## Riboflavin (entries 1 to 225 of 451)

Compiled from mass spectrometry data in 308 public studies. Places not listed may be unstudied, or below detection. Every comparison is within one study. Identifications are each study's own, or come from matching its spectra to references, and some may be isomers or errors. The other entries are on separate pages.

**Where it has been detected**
liver (Mus musculus) — 23 studies
blood serum (Mus musculus) — 15 studies
urine (Homo sapiens) — 14 studies
feces (Homo sapiens) — 13 studies
feces (Mus musculus) — 13 studies
blood plasma (Homo sapiens) — 12 studies
heart (Mus musculus) — 12 studies
blood plasma (Mus musculus) — 9 studies
kidney (Mus musculus) — 7 studies
cecal contents (Mus musculus) — 7 studies
infected red blood cells (Plasmodium falciparum with Homo sapiens) — 7 studies
lung (Mus musculus) — 6 studies
cecum (Mus musculus) — 4 studies
feces (Acinonyx jubatus) — 3 studies
feces (Ceratotherium simum simum) — 3 studies
cultured cells (Escherichia coli) — 3 studies
stool (Homo sapiens) — 3 studies
blood serum (Homo sapiens) — 3 studies
small intestine contents (Mus musculus) — 3 studies
brain (Mus musculus) — 3 studies
feces (Rattus norvegicus) — 3 studies
blood plasma (Rattus norvegicus) — 3 studies
cultured cells (Saccharomyces cerevisiae) — 3 studies
skeletal muscle (Bos taurus) — 2 studies
L1 larva (Caenorhabditis elegans) — 2 studies
egg white (Gallus gallus) — 2 studies
milk (Homo sapiens) — 2 studies
fibroblasts (Homo sapiens) — 2 studies
liver (Homo sapiens) — 2 studies
U2OS cells (Homo sapiens) — 2 studies
left ventricle (Homo sapiens) — 2 studies
lettuce (Lactuca sativa) — 2 studies
small intestine (Mus musculus) — 2 studies
duodenum (Mus musculus) — 2 studies
ileum (Mus musculus) — 2 studies
jejunum (Mus musculus) — 2 studies
pancreas (Mus musculus) — 2 studies
placenta (Mus musculus) — 2 studies
skeletal muscle (Mus musculus) — 2 studies
urine (Mus musculus) — 2 studies
colon contents (Mus musculus) — 2 studies
frontal cortex (Mus musculus) — 2 studies
quadriceps muscle (Mus musculus) — 2 studies
spleen (Mus musculus) — 2 studies
feces (microbial community with Homo sapiens) — 2 studies
plant tissue (Aconitum carmichaelii) — 1 study
eggs (Aedes albopictus) — 1 study
plant tissue (Albizia julibrissin) — 1 study
leek (Allium ampeloprasum) — 1 study
several tissues (Allium macrostemon) — 1 study
plant tissue (Amorpha fruticosa) — 1 study
bile (Animalia) — 1 study
whole animal (Aphaenogaster picea) — 1 study
whole plant (Arabidopsis thaliana) — 1 study
plant tissue (Arundina graminifolia) — 1 study
thallus (Asparagopsis armata) — 1 study
thallus (Asparagopsis taxiformis) — 1 study
plant tissue (Astragalus membranaceus) — 1 study
plant tissue (Bassia scoparia) — 1 study
gill (Bathymodiolus puteoserpentis) — 1 study
plant tissue (Begonia cucullata) — 1 study
juice (Beta vulgaris with Daucus carota with Malus domestica with Zingiber officinale with Citrus limon) — 1 study
plant tissue (Bletilla striata) — 1 study
plant tissue (Boehmeria nivea) — 1 study
plant tissue (Bombax ceiba) — 1 study
silkworm (Bombyx mori) — 1 study
chocolate milk (Bos taurus with Theobroma cacao) — 1 study
milk (Bos taurus) — 1 study
low-fat milk (Bos taurus) — 1 study
sausage (Bos taurus with Sus scrofa) — 1 study
yogurt (Bos taurus) — 1 study
adipose tissue (Bos taurus) — 1 study
leaf (Brassica oleracea) — 1 study
Brussels sprout (Brassica oleracea) — 1 study
plant tissue (Broussonetia papyrifera) — 1 study
cultured cells (Burkholderia sp.) — 1 study
whole animal (Caenorhabditis elegans) — 1 study
several tissues (Callistemon rigidus) — 1 study
plant tissue (Calystegia hederacea) — 1 study
blood serum (Canis lupus familiaris) — 1 study
MDCK cells (Canis lupus familiaris) — 1 study
multiple tissues (Canna indica) — 1 study
milk (Capra hircus) — 1 study
rumen liquid (Capreolus pygargus) — 1 study
rumen liquid (Cervus nippon) — 1 study
plant tissue (Cinnamomum camphora) — 1 study
several tissues (Citrus trifoliata) — 1 study
plant tissue (Clematis chinensis) — 1 study
plant tissue (Coffea arabica) — 1 study
plant tissue (Coptis chinensis) — 1 study
several tissues (Coriandrum sativum) — 1 study
mother bulb (Corydalis yanhusuo) — 1 study
son bulb (Corydalis yanhusuo) — 1 study
mixed tissues (Crataegus pinnatifida) — 1 study
plant tissue (Cucurbita moschata) — 1 study
plant tissue (Cyperus rotundus) — 1 study
plant extract (Cyrtopodium glutiniferum) — 1 study
larva (Danio rerio) — 1 study
plant tissue (Dioscorea bulbifera) — 1 study
cultured cells (Edwardsiella tarda) — 1 study
fruit (Eriobotrya japonica) — 1 study
plant tissue (Erythrina variegata) — 1 study
plant tissue (Euonymus alatus) — 1 study
mixed tissues (Ficus carica) — 1 study
cultured cells (Fusobacterium nucleatum) — 1 study
larva (Galleria mellonella) — 1 study
egg yolk (Gallus gallus) — 1 study
muscle (Gallus gallus) — 1 study
plant tissue (Gardenia jasminoides) — 1 study
plant tissue (Ginkgo biloba) — 1 study
plant tissue (Glycine max) — 1 study
soy-based feed (Glycine max) — 1 study
thallus (Gracilaria) — 1 study
cricket (Gryllidae) — 1 study
plant tissue (Hemerocallis fulva) — 1 study
breast milk (Homo sapiens) — 1 study
infant stool (Homo sapiens) — 1 study
stool (Homo sapiens with Rattus norvegicus) — 1 study
melanoma cells (Homo sapiens) — 1 study
BeWo cells (Homo sapiens) — 1 study
OVCAR-8 cells (Homo sapiens) — 1 study
prostate (Homo sapiens) — 1 study
HT-29 cells (Homo sapiens) — 1 study
cerebrospinal fluid (Homo sapiens) — 1 study
HT-1080 cells (Homo sapiens) — 1 study
HOG cells (Homo sapiens) — 1 study
blood (Homo sapiens) — 1 study
thyroid (Homo sapiens) — 1 study
fallopian tube epithelial cells (Homo sapiens) — 1 study
ovarian cancer cells (Homo sapiens) — 1 study
UOK262 cells (Homo sapiens) — 1 study
A549 cells (Homo sapiens) — 1 study
A549 cells (Homo sapiens with Rickettsia parkeri) — 1 study
amniotic fluid (Homo sapiens) — 1 study
prostate tumor xenograft (Homo sapiens with Mus musculus) — 1 study
multiple myeloma cells (Homo sapiens) — 1 study
esophagus (Homo sapiens) — 1 study
primary tumor (Homo sapiens) — 1 study
metastatic tumor (Homo sapiens) — 1 study
glioblastoma cells (Homo sapiens) — 1 study
BT-474 cells (Homo sapiens) — 1 study
MDA-MB-468 cells (Homo sapiens) — 1 study
HEK293 cells (Homo sapiens) — 1 study
iPSC-derived cardiomyocytes (Homo sapiens) — 1 study
MIA PaCa-2 cells (Homo sapiens) — 1 study
saliva (Homo sapiens) — 1 study
red blood cells (Homo sapiens) — 1 study
red blood cells (Homo sapiens with Babesia divergens) — 1 study
IMR-90 cells (Homo sapiens) — 1 study
HEK293T cells (Homo sapiens) — 1 study
clear cell renal cell carcinoma (Homo sapiens) — 1 study
kidney (Homo sapiens) — 1 study
pancreas (Homo sapiens) — 1 study
right atrium (Homo sapiens) — 1 study
right ventricle (Homo sapiens) — 1 study
143B cells (Homo sapiens) — 1 study
143B cells (Homo sapiens with Saccharomyces cerevisiae) — 1 study
plant tissue (Hypericum longistylum) — 1 study
plant tissue (Ilex latifolia) — 1 study
plant tissue (Juncus setchuensis) — 1 study
plant tissue (Kadsura longipedunculata) — 1 study
foregut and midgut (Kyphosus sandwicensis) — 1 study
hindgut (Kyphosus sandwicensis) — 1 study
foregut and midgut (Kyphosus vaigiensis) — 1 study
hindgut (Kyphosus vaigiensis) — 1 study
whole plant (Leonurus japonicus) — 1 study
multiple tissues (Liriodendron chinense) — 1 study
plant tissue (Lycium chinense) — 1 study
plant tissue (Lygodium japonicum) — 1 study
liver (Macaca fascicularis) — 1 study
blood serum (Macaca fascicularis) — 1 study
hepatic portal vein serum (Macaca fascicularis) — 1 study
thallus (Macrocystis) — 1 study
apple cider (Malus domestica) — 1 study
several tissues (Marchantia polymorpha) — 1 study
silage (Medicago sativa) — 1 study
ground meat (Meleagris gallopavo) — 1 study
several tissues (Melia azedarach) — 1 study
gut (Mesocricetus auratus) — 1 study
liver (Mesocricetus auratus) — 1 study
spleen (Mesocricetus auratus) — 1 study
several tissues (Michelia maudiae) — 1 study
plant tissue (Morella rubra) — 1 study
foot (Mus musculus) — 1 study
gallbladder (Mus musculus) — 1 study
aorta (Mus musculus) — 1 study
pulmonary artery (Mus musculus) — 1 study
duodenum content (Mus musculus) — 1 study
trachea (Mus musculus) — 1 study
brown adipose tissue (Mus musculus) — 1 study
colon (Mus musculus) — 1 study
esophagus (Mus musculus) — 1 study
mouse samples (Mus musculus) — 1 study
urinary bladder (Mus musculus) — 1 study
cervix (Mus musculus) — 1 study
uterus (Mus musculus) — 1 study
vagina (Mus musculus) — 1 study
small intestinal content (Mus musculus) — 1 study
hindbrain (Mus musculus) — 1 study
feces (Mus musculus with Bacteroides acidifaciens) — 1 study
feces (Mus musculus with Clostridia) — 1 study
feces (Mus musculus with Escherichia coli) — 1 study
glioblastoma neurospheres (Mus musculus) — 1 study
tumor interstitial fluid (Mus musculus) — 1 study
kidney cortex (Mus musculus) — 1 study
soft tissue sarcoma (Mus musculus) — 1 study
intestinal organoids (Mus musculus) — 1 study
cecal contents (Mus musculus with Anaerostipes sp.) — 1 study
cecal contents (Mus musculus with Citrobacter portucalensis) — 1 study
feces (Mus musculus with Anaerostipes sp.) — 1 study
feces (Mus musculus with Citrobacter portucalensis) — 1 study
blood serum (Mus musculus with Bacteroides thetaiotaomicron) — 1 study
blood serum (Mus musculus with Clostridium sporogenes) — 1 study
urine (Mus musculus with Bacteroides thetaiotaomicron) — 1 study
urine (Mus musculus with Clostridium sporogenes) — 1 study
urine (Mus musculus with Anaerostipes sp.) — 1 study
urine (Mus musculus with Citrobacter portucalensis) — 1 study
cecal contents (Mus musculus with Bacteroides thetaiotaomicron) — 1 study
cecal contents (Mus musculus with Clostridium sporogenes) — 1 study
feces (Mus musculus with Bacteroides thetaiotaomicron) — 1 study
feces (Mus musculus with Clostridium sporogenes) — 1 study
blood serum (Mus musculus with Anaerostipes sp.) — 1 study
blood serum (Mus musculus with Citrobacter portucalensis) — 1 study
blood plasma (Mus musculus with Plasmodium chabaudi) — 1 study
cecum (Mus musculus with Escherichia coli) — 1 study